PRKAR2A (Protein kinase cAMP-dependent type II regulatory subunit alpha) in Chlorocebus sabaeus

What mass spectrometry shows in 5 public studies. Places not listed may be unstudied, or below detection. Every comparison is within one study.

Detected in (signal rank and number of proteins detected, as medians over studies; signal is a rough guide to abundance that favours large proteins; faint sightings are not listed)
  Vero E6 cells (Chlorocebus sabaeus with Severe acute respiratory syndrome coronavirus 2): no. 1100 of 4300 (4 studies, 220 to 1300)
  Vero E6 cells: no. 1400 of 5100 (2 studies, 1100 to 1700)
  COS-7 cells: no. 2000 of 7900 (1 study)